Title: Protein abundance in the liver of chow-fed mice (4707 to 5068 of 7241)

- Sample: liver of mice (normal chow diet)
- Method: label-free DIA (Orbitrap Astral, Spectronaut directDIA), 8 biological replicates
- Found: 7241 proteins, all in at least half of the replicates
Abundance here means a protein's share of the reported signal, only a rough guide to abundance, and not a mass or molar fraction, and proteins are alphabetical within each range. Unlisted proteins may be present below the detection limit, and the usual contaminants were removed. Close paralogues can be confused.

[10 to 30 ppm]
Gene	Accession	Description
Aak1	Q3UHJ0	AP2-associated protein kinase 1
Ablim1	Q8K4G5	Actin-binding LIM protein 1
Acyp2	P56375	Acylphosphatase-2
Adgre5	Q9Z0M6	Adhesion G protein-coupled receptor E5
Alas2	P08680	5-aminolevulinate synthase, erythroid-specific, mitochondrial
Anapc13	Q8R034	Anaphase-promoting complex subunit 13
Ankrd13a	Q80UP5	Ankyrin repeat domain-containing protein 13A
Ap5z1	Q3U829	AP-5 complex subunit zeta-1
Arhgef5	E9Q7D5	Rho guanine nucleotide exchange factor 5
Arrb2	Q91YI4	Beta-arrestin-2
Asap1	Q9QWY8	Arf-GAP with SH3 domain, ANK repeat and PH domain-containing protein 1
Atp1a4	Q9WV27	Sodium/potassium-transporting ATPase subunit alpha-4
Bcl9	Q9D219	B-cell CLL/lymphoma 9 protein
Brd3	Q8K2F0	Bromodomain-containing protein 3
Ca5b	Q9QZA0	Carbonic anhydrase 5B, mitochondrial
Camsap3	Q80VC9	Calmodulin-regulated spectrin-associated protein 3
Cd2bp2	Q9CWK3	CD2 antigen cytoplasmic tail-binding protein 2
Cemip2	Q5FWI3	Cell surface hyaluronidase
Ckm	P07310	Creatine kinase M-type
Cmtm4	Q8CJ61	CKLF-like MARVEL transmembrane domain-containing protein 4
Cnot2	Q8C5L3	CCR4-NOT transcription complex subunit 2
Coq10b	Q3THF9	Coenzyme Q-binding protein COQ10 homolog B, mitochondrial
Cst3	P21460	Cystatin-C
Cyp2j6	O54750	Cytochrome P450 2J6
Dctn6	Q9WUB4	Dynactin subunit 6
Dcun1d5	Q9CXV9	DCN1-like protein 5
Dhx32	Q8BZS9	Putative pre-mRNA-splicing factor ATP-dependent RNA helicase DHX32
Dnajc21	E9Q8D0	DnaJ homolog subfamily C member 21
Dock5	B2RY04	Dedicator of cytokinesis protein 5
Dock8	Q8C147	Dedicator of cytokinesis protein 8
Dph1	Q5NCQ5	2-(3-amino-3-carboxypropyl)histidine synthase subunit 1
Dus2	Q9D7B1	tRNA-dihydrouridine(20) synthase [NAD(P)+]-like
Eml3	Q8VC03	Echinoderm microtubule-associated protein-like 3
Endod1	Q8C522	Endonuclease domain-containing 1 protein
Epb41l1	Q9Z2H5	Band 4.1-like protein 1
Erbb3	Q61526	Receptor tyrosine-protein kinase erbB-3
Exog	Q8C163	Nuclease EXOG, mitochondrial
Fbxo7	Q3U7U3	F-box only protein 7
Foxred1	Q3TQB2	FAD-dependent oxidoreductase domain-containing protein 1
Frg1	P97376	Protein FRG1
Frmd8	Q3UFK8	FERM domain-containing protein 8
Gba2	Q69ZF3	Non-lysosomal glucosylceramidase
Gcc1	Q9D4H2	GRIP and coiled-coil domain-containing protein 1
Gipc1	Q9Z0G0	PDZ domain-containing protein GIPC1
Glmn	Q8BZM1	Glomulin
Gna14	P30677	Guanine nucleotide-binding protein subunit alpha-14
Golt1b	Q9CR60	Vesicle transport protein GOT1B
Gramd2b	Q6PEM6	GRAM domain-containing protein 2B
Gtf3c5	Q8R2T8	General transcription factor 3C polypeptide 5
Hgfac	Q9R098	Hepatocyte growth factor activator serine protease
Hgs	Q99LI8	Hepatocyte growth factor-regulated tyrosine kinase substrate
Hook2	Q7TMK6	Protein Hook homolog 2
Hps3	Q91VB4	BLOC-2 complex member HPS3
Ibtk	Q6ZPR6	Inhibitor of Bruton tyrosine kinase
Ifi205a	Q8CGE8	Interferon-activable protein 205-A
Igkv6-17	P01633	Immunoglobulin kappa chain variable 6-17
Il1rn	P25085	Interleukin-1 receptor antagonist protein
IntS13	Q8QZV7	Integrator complex subunit 13
Ints7	Q7TQK1	Integrator complex subunit 7
Irf6	P97431	Interferon regulatory factor 6
Ivns1abp	Q920Q8	Influenza virus NS1A-binding protein homolog
Kdelr2	Q9CQM2	ER lumen protein-retaining receptor 2
Kdm3b	Q6ZPY7	Lysine-specific demethylase 3B
Llgl1	Q80Y17	Lethal(2) giant larvae protein homolog 1
Mad1l1	Q9WTX8	Mitotic spindle assembly checkpoint protein MAD1
Map3k2	Q61083	Mitogen-activated protein kinase kinase kinase 2
Map3k5	O35099	Mitogen-activated protein kinase kinase kinase 5
Mcm5	P49718	DNA replication licensing factor MCM5
Mertk	Q60805	Tyrosine-protein kinase Mer
Mettl9	Q9EPL4	Protein-L-histidine N-pros-methyltransferase
Mfap4	Q9D1H9	Microfibril-associated glycoprotein 4
Mgmt	P26187	Methylated-DNA--protein-cysteine methyltransferase
Micu1	Q8VCX5	Calcium uptake protein 1, mitochondrial
Mlkl	Q9D2Y4	Mixed lineage kinase domain-like protein
Mrm2	Q9CPY0	rRNA methyltransferase 2, mitochondrial
Mrpl3	Q99N95	Large ribosomal subunit protein uL3m
Mrps18b	Q99N84	Small ribosomal subunit protein mS40
Myadm	O35682	Myeloid-associated differentiation marker
Myct1	Q8R411	Myc target protein 1
Myo19	Q5SV80	Unconventional myosin-XIX
Ndst1	Q3UHN9	Bifunctional heparan sulfate N-deacetylase/N-sulfotransferase 1
Nfkbib	Q60778	NF-kappa-B inhibitor beta
Niban1	Q3UW53	Protein Niban 1
Nmrk1	Q91W63	Nicotinamide riboside kinase 1
Noc4l	Q8BHY2	Nucleolar complex protein 4 homolog
Nufip2	Q5F2E7	FMR1-interacting protein NUFIP2
Ogfod3	Q9D136	2-oxoglutarate and iron-dependent oxygenase domain-containing protein 3
Pacs1	Q8K212	Phosphofurin acidic cluster sorting protein 1
Pde6d	O55057	Retinal rod rhodopsin-sensitive cGMP 3',5'-cyclic phosphodiesterase subunit delta
Phc3	Q8CHP6	Polyhomeotic-like protein 3
Phlpp1	Q8CHE4	PH domain leucine-rich repeat-containing protein phosphatase 1
Phospho2	Q9D9M5	Pyridoxal phosphate phosphatase PHOSPHO2
Plpp6	Q9D4F2	Polyisoprenoid diphosphate/phosphate phosphohydrolase PLPP6
Pofut1	Q91ZW2	GDP-fucose protein O-fucosyltransferase 1
Pogz	Q8BZH4	Pogo transposable element with ZNF domain
Polr2i	P60898	DNA-directed RNA polymerase II subunit RPB9
Polr3b	P59470	DNA-directed RNA polymerase III subunit RPC2
Postn	Q62009	Periostin
Ppil4	Q9CXG3	Peptidyl-prolyl cis-trans isomerase-like 4
Ppl	Q9R269	Periplakin
Praf2	Q9JIG8	PRA1 family protein 2
Pstpip2	Q99M15	Proline-serine-threonine phosphatase-interacting protein 2
Pum1	Q80U78	Pumilio homolog 1
Pus10	Q9D3U0	tRNA pseudouridine synthase Pus10
Q9D7E4	Q9D7E4	UPF0449 protein C19orf25 homolog
Ralgapb	Q8BQZ4	Ral GTPase-activating protein subunit beta
Rbm27	Q5SFM8	RNA-binding protein 27
Rbm7	Q9CQT2	RNA-binding protein 7
Reps1	O54916	RalBP1-associated Eps domain-containing protein 1
Rfc5	Q9D0F6	Replication factor C subunit 5
Rnase4	Q9JJH1	Ribonuclease 4
Rnf20	Q5DTM8	E3 ubiquitin-protein ligase BRE1A
Rprd2	Q6NXI6	Regulation of nuclear pre-mRNA domain-containing protein 2
Rps6kb1	Q8BSK8	Ribosomal protein S6 kinase beta-1
Rufy2	Q8R4C2	RUN and FYVE domain-containing protein 2
Saa4	P31532	Serum amyloid A-4 protein
Sccpdh	Q8R127	Saccharopine dehydrogenase-like oxidoreductase
Selenos	Q9BCZ4	Selenoprotein S
Sh3bp2	Q06649	SH3 domain-binding protein 2
Shroom2	A2ALU4	Protein Shroom2
Slc12a9	Q99MR3	Solute carrier family 12 member 9
Slc25a19	Q9DAM5	Mitochondrial thiamine pyrophosphate carrier
Smarcb1	Q9Z0H3	SWI/SNF-related matrix-associated actin-dependent regulator of chromatin subfamily B member 1
Snx15	Q91WE1	Sorting nexin-15
Sort1	Q6PHU5	Sortilin
Spag7	Q7TNE3	Sperm-associated antigen 7
Sra1	Q80VJ2	Steroid receptor RNA activator 1
Stam2	O88811	Signal transducing adapter molecule 2
Steep1	Q8VDP2	STING ER exit protein
Stra6l	Q9DBN1	Stimulated by retinoic acid gene 6 protein-like
Strn4	P58404	Striatin-4
Tab1	Q8CF89	TGF-beta-activated kinase 1 and MAP3K7-binding protein 1
Tmem106b	Q80X71	Transmembrane protein 106B
Tmem87a	Q8BXN9	Transmembrane protein 87A
Trank1	Q8BV79	TPR and ankyrin repeat-containing protein 1
Trim12a	Q99PQ1	Tripartite motif-containing protein 12A
Trim26	Q99PN3	Tripartite motif-containing protein 26
Trmt6	Q8CE96	tRNA (adenine(58)-N(1))-methyltransferase non-catalytic subunit TRM6
Trpm7	Q923J1	Transient receptor potential cation channel subfamily M member 7
Tsku	Q8CBR6	Tsukushi
Ttc7a	Q8BGB2	Tetratricopeptide repeat protein 7A
Unc119	Q9Z2R6	Protein unc-119 homolog A
Vasp	P70460	Vasodilator-stimulated phosphoprotein
Wdr7	Q920I9	WD repeat-containing protein 7
Wdr83	Q9DAJ4	WD repeat domain-containing protein 83
Wwc1	Q5SXA9	Protein KIBRA
Zhx1	P70121	Zinc fingers and homeoboxes protein 1
Znf326	O88291	DBIRD complex subunit ZNF326
Zswim8	Q3UHH1	Zinc finger SWIM domain-containing protein 8

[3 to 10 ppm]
Gene	Accession	Description
Acap2	Q6ZQK5	Arf-GAP with coiled-coil, ANK repeat and PH domain-containing protein 2
Acd	Q5EE38	Adrenocortical dysplasia protein
Acta1	P68134	Actin, alpha skeletal muscle
Adcy9	P51830	Adenylate cyclase type 9
Adgrl2	Q8JZZ7	Adhesion G protein-coupled receptor L2
Agtr1a	P29754	Type-1 angiotensin II receptor A
Ahctf1	Q8CJF7	Protein ELYS
Ahsa2	Q8N9S3	Activator of 90 kDa heat shock protein ATPase homolog 2
Ak1	Q9R0Y5	Adenylate kinase isoenzyme 1
Alas1	Q8VC19	5-aminolevulinate synthase, non-specific, mitochondrial
Alg1	Q921Q3	Chitobiosyldiphosphodolichol beta-mannosyltransferase
Alg13	Q9D8C3	UDP-N-acetylglucosamine transferase subunit ALG13
Alg9	Q8VDI9	Alpha-1,2-mannosyltransferase ALG9
Alkbh6	Q8K2U2	Probable RNA/DNA demethylase ALKBH6
Alox12	P39655	Polyunsaturated fatty acid lipoxygenase ALOX12
Ano10	Q8BH79	Anoctamin-10
Ap4b1	Q9WV76	AP-4 complex subunit beta-1
Asap2	Q7SIG6	Arf-GAP with SH3 domain, ANK repeat and PH domain-containing protein 2
Asb6	Q91ZU1	Ankyrin repeat and SOCS box protein 6
Atxn7l3b	Q3UD01	Ataxin-7-like protein 3B
B4gat1	Q8BWP8	Beta-1,4-glucuronyltransferase 1
Bcar1	Q61140	Breast cancer anti-estrogen resistance protein 1
Bloc1s3	Q5U5M8	Biogenesis of lysosome-related organelles complex 1 subunit 3
Bop1	P97452	Ribosome biogenesis protein BOP1
Brd1	G5E8P1	Bromodomain-containing protein 1
Card19	Q9D1I2	Caspase recruitment domain-containing protein 19
Cbx1	P83917	Chromobox protein homolog 1
Ccdc90b	Q8C3X2	Coiled-coil domain-containing protein 90B, mitochondrial
Cchcr1	Q8K2I2	Coiled-coil alpha-helical rod protein 1
Ccnt1	Q9QWV9	Cyclin-T1
Cd163	Q2VLH6	Scavenger receptor cysteine-rich type 1 protein M130
Cdc26	Q99JP4	Anaphase-promoting complex subunit CDC26
Cetn2	Q9R1K9	Centrin-2
Cfd	P03953	Complement factor D
Cisd3	B1AR13	CDGSH iron-sulfur domain-containing protein 3, mitochondrial
Clasp1	Q80TV8	CLIP-associating protein 1
Clcn4	Q61418	H(+)/Cl(-) exchange transporter 4
Coro2b	Q8BH44	Coronin-2B
Crebbp	P45481	Histone lysine acetyltransferase CREBBP
Csrp3	P50462	Cysteine and glycine-rich protein 3
Ctbs	Q8R242	Di-N-acetylchitobiase
Cwc22	Q8C5N3	Pre-mRNA-splicing factor CWC22 homolog
Dbr1	Q923B1	Lariat debranching enzyme
Dcaf13	Q6PAC3	DDB1- and CUL4-associated factor 13
Dcaf5	Q80T85	DDB1- and CUL4-associated factor 5
Dennd5a	Q6PAL8	DENN domain-containing protein 5A
Dido1	Q8C9B9	Death-inducer obliterator 1
Dnajc16	Q80TN4	DnaJ homolog subfamily C member 16
Dtd1	Q9DD18	D-aminoacyl-tRNA deacylase 1
Ebag9	Q9D0V7	Receptor-binding cancer antigen expressed on SiSo cells
Edc3	Q8K2D3	Enhancer of mRNA-decapping protein 3
Ehbp1	Q69ZW3	EH domain-binding protein 1
Enpp5	Q9EQG7	Ectonucleotide pyrophosphatase/phosphodiesterase family member 5
Etv6	P97360	Transcription factor ETV6
Fabp7	P51880	Fatty acid-binding protein, brain
Fam50a	Q9WV03	Protein FAM50A
Fastkd2	Q922E6	FAST kinase domain-containing protein 2, mitochondrial
Fastkd5	Q7TMV3	FAST kinase domain-containing protein 5, mitochondrial
Fbxl8	Q8CIG9	F-box/LRR-repeat protein 8
Fbxo9	Q8BK06	F-box only protein 9
Fcn1	O70165	Ficolin-1
Fundc1	Q9DB70	FUN14 domain-containing protein 1
Gbp6	A0A0G2JDV3	Guanylate-binding protein 6
Gde1	Q9JL56	Glycerophosphodiester phosphodiesterase 1
Get1	Q8K0D7	Guided entry of tail-anchored proteins factor 1
Gimap9	G3X987	GTPase IMAP family member 9
Gmfg	Q9ERL7	Glia maturation factor gamma
Gp1bb	P56400	Platelet glycoprotein Ib beta chain
Grcc10	O35127	Protein C10
Gtf2e1	Q9D0D5	General transcription factor IIE subunit 1
Gtf2f2	Q8R0A0	General transcription factor IIF subunit 2
H2-Q7	P14429	H-2 class I histocompatibility antigen, Q7 alpha chain
Habp4	Q9JKS5	Intracellular hyaluronan-binding protein 4
Hemk2	Q6SKR2	Methyltransferase HEMK2
Hk3	Q3TRM8	Hexokinase-3
Htatsf1	Q8BGC0	17S U2 SnRNP complex component HTATSF1
Idua	P48441	Alpha-L-iduronidase
Ifi204	P0DOV2	Interferon-activable protein 204
Ifit1	Q64282	Antiviral innate immune response effector IFIT1
Iglc2	P01844	Ig lambda-2 chain C region
Ints5	Q8CHT3	Integrator complex subunit 5
Ip6k1	Q6PD10	Inositol hexakisphosphate kinase 1
Lama4	P97927	Laminin subunit alpha-4
Lbp	Q61805	Lipopolysaccharide-binding protein
Lemd3	Q9WU40	Inner nuclear membrane protein Man1
Lrrc20	Q8CI70	Leucine-rich repeat-containing protein 20
Lrrc8a	Q80WG5	Volume-regulated anion channel subunit LRRC8A
Lrrc8c	Q8R502	Volume-regulated anion channel subunit LRRC8C
Luc7l3	Q5SUF2	Luc7-like protein 3
Mad2l1	Q9Z1B5	Mitotic spindle assembly checkpoint protein MAD2A
Marcksl1	P28667	MARCKS-related protein
Mau2	Q9D2X5	MAU2 chromatid cohesion factor homolog
Mcm3	P25206	DNA replication licensing factor MCM3
Mcur1	Q9CXD6	Mitochondrial calcium uniporter regulator 1
Med22	Q62276	Mediator of RNA polymerase II transcription subunit 22
Mff	Q6PCP5	Mitochondrial fission factor
Mink1	Q9JM52	Misshapen-like kinase 1
Mkrn2	Q9ERV1	E3 ubiquitin-protein ligase makorin-2
Mon1a	Q6PDG8	Vacuolar fusion protein MON1 homolog A
Mphosph10	Q810V0	U3 small nucleolar ribonucleoprotein protein MPP10
Mre11	Q61216	Double-strand break repair protein MRE11
Mrpl48	Q8JZS9	Large ribosomal subunit protein mL48
Mrps10	Q80ZK0	Small ribosomal subunit protein uS10m
Msh6	P54276	DNA mismatch repair protein Msh6
Mst1	P26928	Hepatocyte growth factor-like protein
Mthfr	Q9WU20	Methylenetetrahydrofolate reductase (NADPH)
Mtmr12	Q80TA6	Myotubularin-related protein 12
Mustn1	Q99JI1	Musculoskeletal embryonic nuclear protein 1
Myof	Q69ZN7	Myoferlin
Naa60	Q9DBU2	N-alpha-acetyltransferase 60
Nek1	P51954	Serine/threonine-protein kinase Nek1
Nifk	Q91VE6	MKI67 FHA domain-interacting nucleolar phosphoprotein
Nme6	O88425	Nucleoside diphosphate kinase 6
Noa1	Q9JJG9	Nitric oxide-associated protein 1
Nostrin	Q6WKZ7	Nostrin
Nr2f6	P43136	Nuclear receptor subfamily 2 group F member 6
Nudcd3	Q8R1N4	NudC domain-containing protein 3
Nudt18	Q3U2V3	8-oxo-dGDP phosphatase NUDT18
Nudt22	Q9DD16	Uridine diphosphate glucose pyrophosphatase NUDT22
Nudt9	Q8BVU5	ADP-ribose pyrophosphatase, mitochondrial
P10404	P10404	MLV-related proviral Env polyprotein
Paox	Q8C0L6	Peroxisomal N(1)-acetyl-spermine/spermidine oxidase
Pard3b	Q9CSB4	Partitioning defective 3 homolog B
Pfn2	Q9JJV2	Profilin-2
Phax	Q9JJT9	Phosphorylated adapter RNA export protein
Pi4k2b	Q8CBQ5	Phosphatidylinositol 4-kinase type 2-beta
Plcg2	Q8CIH5	1-phosphatidylinositol 4,5-bisphosphate phosphodiesterase gamma-2
Plcxd2	B2RXA1	PI-PLC X domain-containing protein 2
Plekhf2	Q91WB4	Pleckstrin homology domain-containing family F member 2
Plod3	Q9R0E1	Multifunctional procollagen lysine hydroxylase and glycosyltransferase LH3
Pomt2	Q8BGQ4	Protein O-mannosyl-transferase 2
Ppil3	Q9D6L8	Peptidyl-prolyl cis-trans isomerase-like 3
Ppp1r12b	Q8BG95	Protein phosphatase 1 regulatory subunit 12B
Ppwd1	Q8CEC6	Peptidylprolyl isomerase domain and WD repeat-containing protein 1
Prkag2	Q91WG5	5'-AMP-activated protein kinase subunit gamma-2
Prkci	Q62074	Protein kinase C iota type
Prmt3	Q922H1	Protein arginine N-methyltransferase 3
Pros1	Q08761	Vitamin K-dependent protein S
Prpf39	Q8K2Z2	Pre-mRNA-processing factor 39
Ptcd1	Q8C2E4	Pentatricopeptide repeat-containing protein 1, mitochondrial
Ptgr1	Q91YR9	Prostaglandin reductase 1
Ptprb	B2RU80	Receptor-type tyrosine-protein phosphatase beta
Pxk	Q8BX57	PX domain-containing protein kinase-like protein
Pycard	Q9EPB4	Apoptosis-associated speck-like protein containing a CARD
Rab13	Q9DD03	Ras-related protein Rab-13
Rabl3	Q9D4V7	Rab-like protein 3
Ralgapa1	Q6GYP7	Ral GTPase-activating protein subunit alpha-1
Ranbp10	Q6VN19	Ran-binding protein 10
Ranbp9	P69566	Ran-binding protein 9
Rbbp5	Q8BX09	Retinoblastoma-binding protein 5
Rbm14	Q8C2Q3	RNA-binding protein 14
Rbm5	Q91YE7	RNA-binding protein 5
Rcl1	Q9JJT0	RNA 3'-terminal phosphate cyclase-like protein
Riox1	Q9JJF3	Ribosomal oxygenase 1
Rnf114	Q9ET26	E3 ubiquitin-protein ligase RNF114
Rnf121	Q8R1Z9	E3 ubiquitin ligase Rnf121
Rngtt	O55236	mRNA-capping enzyme
Rps6ka4	Q9Z2B9	Ribosomal protein S6 kinase alpha-4
Ryr1	E9PZQ0	Ryanodine receptor 1
Samd9l	Q69Z37	Sterile alpha motif domain-containing protein 9-like
Serpinb6	Q60854	Serpin B6
Slc12a2	P55012	Solute carrier family 12 member 2
Slc1a4	O35874	Neutral amino acid transporter A
Slc44a2	Q8BY89	Choline transporter-like protein 2
Smarcad1	Q04692	SWI/SNF-related matrix-associated actin-dependent regulator of chromatin subfamily A containing DEAD/H box 1
Smyd3	Q9CWR2	Histone-lysine N-methyltransferase SMYD3
Snx17	Q8BVL3	Sorting nexin-17
Srd5a3	Q9WUP4	Polyprenal reductase
Srek1	Q8BZX4	Splicing regulatory glutamine/lysine-rich protein 1
Srpk1	O70551	SRSF protein kinase 1
St7	Q99M96	Suppressor of tumorigenicity 7 protein
Stat5a	P42230	Signal transducer and activator of transcription 5A
Stk4	Q9JI11	Serine/threonine-protein kinase 4
Strbp	Q91WM1	Spermatid perinuclear RNA-binding protein
Sys1	Q78S06	Protein SYS1 homolog
Tbc1d8	Q9Z1A9	TBC1 domain family member 8
Tgtp2/Tgtp1	Q3T9E4	T-cell-specific guanine nucleotide triphosphate-binding protein 2
Thap11	Q9JJD0	THAP domain-containing protein 11
Thoc7	Q7TMY4	THO complex subunit 7 homolog
Tma7	Q8K003	Translation machinery-associated protein 7
Tmem129	Q8K304	E3 ubiquitin-protein ligase TM129
Tmem176b	Q9R1Q6	Transmembrane protein 176B
Tmem177	Q8BPE4	Transmembrane protein 177
Tmem208	Q9CR96	Transmembrane protein 208
Tmem65	Q4VAE3	Transmembrane protein 65
Tnc	Q80YX1	Tenascin
Top3b	Q9Z321	DNA topoisomerase 3-beta-1
Tor2a	Q8R1J9	Torsin-2A
Tox4	Q8BU11	TOX high mobility group box family member 4
Traf6	P70196	TNF receptor-associated factor 6
Trim3	Q9R1R2	Tripartite motif-containing protein 3
Trim72	Q1XH17	Tripartite motif-containing protein 72
Trmt61a	Q80XC2	tRNA (adenine(58)-N(1))-methyltransferase catalytic subunit TRMT61A
Tsc1	Q9EP53	Hamartin
Tspan14	Q8QZY6	Tetraspanin-14
Txlna	Q6PAM1	Alpha-taxilin
Txlng	Q8BHN1	Gamma-taxilin
Txnl4a	P83877	Thioredoxin-like protein 4A
Txnrd3	Q99MD6	Thioredoxin reductase 3
Tyk2	Q9R117	Non-receptor tyrosine-protein kinase TYK2
Ubap1	Q8BH48	Ubiquitin-associated protein 1
Ubqln2	Q9QZM0	Ubiquilin-2
Ubr1	O70481	E3 ubiquitin-protein ligase UBR1
Unc119b	Q8C4B4	Protein unc-119 homolog B
Usb1	Q91W78	U6 snRNA phosphodiesterase 1
Usp28	Q5I043	Ubiquitin carboxyl-terminal hydrolase 28
Usp32	F8VPZ3	Ubiquitin carboxyl-terminal hydrolase 32
Vma22	Q8VE99	Vacuolar ATPase assembly protein VMA22
Xiap	Q60989	E3 ubiquitin-protein ligase XIAP
Yif1a	Q91XB7	Protein YIF1A
Ythdf3	Q8BYK6	YTH domain-containing family protein 3
Zfand6	Q9DCH6	AN1-type zinc finger protein 6
Zfpl1	Q9DB43	Zinc finger protein-like 1